PE P-16:1_18:1

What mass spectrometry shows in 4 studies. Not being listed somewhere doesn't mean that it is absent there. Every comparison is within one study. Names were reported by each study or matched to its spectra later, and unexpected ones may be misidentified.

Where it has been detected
* MCF-7 cells (Homo sapiens)  1 study
* T-47D cells (Homo sapiens)  1 study
* A549 cells (Homo sapiens)  1 study
* bone marrow-derived macrophages (Mus musculus)  1 study
* liver (Mus musculus)  1 study

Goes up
* TLR2 ligand (48 h) vs untreated, in bone marrow-derived macrophages from male C57BL/6J mice: 3x (n=4)
* TLR4 ligand (48 h) vs untreated, in bone marrow-derived macrophages from male C57BL/6J mice: 1.5x (n=4)
* TLR7 ligand (48 h) vs untreated, in bone marrow-derived macrophages from male C57BL/6J mice: 6x (n=4)
* TLR9 ligand (48 h) vs untreated, in bone marrow-derived macrophages from male C57BL/6J mice: 5.9x (n=4); this study has 2 more such comparisons
* TLR2 ligand (24 h) vs untreated, in bone marrow-derived macrophages differentiated in culture from C57BL/6J mice: 1.5x (n=4)
* TLR7 ligand (24 h) vs untreated, in bone marrow-derived macrophages differentiated in culture from C57BL/6J mice: 1.8x (n=4)
* TLR9 ligand (24 h) vs untreated, in bone marrow-derived macrophages differentiated in culture from C57BL/6J mice: 1.7x (n=4)
* TLR2 ligand (48 h) vs untreated, in bone marrow-derived macrophages differentiated in culture from C57BL/6J mice: 3.1x (n=4); this study has 2 more such comparisons
* TLR2 ligand (48 h) vs untreated, wild type, in bone marrow-derived macrophages from C57BL/6J mice: 3.2x (n=4)
* TLR2 ligand (48 h) vs untreated, TRIF knockout, in bone marrow-derived macrophages from C57BL/6J mice: 3x (n=4)
* TLR3 ligand (48 h) vs untreated, TRIF knockout, in bone marrow-derived macrophages from C57BL/6J mice: 1.9x (n=4)
* TLR4 ligand (48 h) vs untreated, TRIF knockout, in bone marrow-derived macrophages from C57BL/6J mice: 3.3x (n=3)
* TLR2 ligand (48 h) vs untreated, in bone marrow-derived macrophages from C57BL/6J mice: 3.2x (n=4)
* TLR4 ligand (48 h) vs untreated, in bone marrow-derived macrophages from C57BL/6J mice: 1.8x (n=4)
* TLR7 ligand (48 h) vs untreated, in bone marrow-derived macrophages from C57BL/6J mice: 3.9x (n=4)
* TLR9 ligand (48 h) vs untreated, in bone marrow-derived macrophages from C57BL/6J mice: 3.2x (n=4)
* TLR4 ligand vs untreated, in bone marrow-derived macrophages from C57BL/6J mice, wild-type: 2.5x (n=4)
* TLR4 ligand plus interferon-gamma vs untreated, in bone marrow-derived macrophages from C57BL/6J mice, wild-type: 1.6x (n=4)
* TLR4 ligand vs untreated, in IFNAR knockout cells, in bone marrow-derived macrophages from C57BL/6J mice, IFNAR knockout: 3.1x (n=4)
* chronic 10% CCl4 vs olive oil control, in liver of adult male mice: 1.8x (n=6)
* acute 5% CCl4 vs olive oil control, in liver of adult male mice: 1.7x (n=6)
* giredestrant plus palbociclib (7 days) vs DMSO, in human T-47D breast cancer cells: 1.6x (n=4)

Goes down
* TLR3 ligand (48 h) vs untreated, wild type, in bone marrow-derived macrophages from C57BL/6J mice: 1.5x (n=3)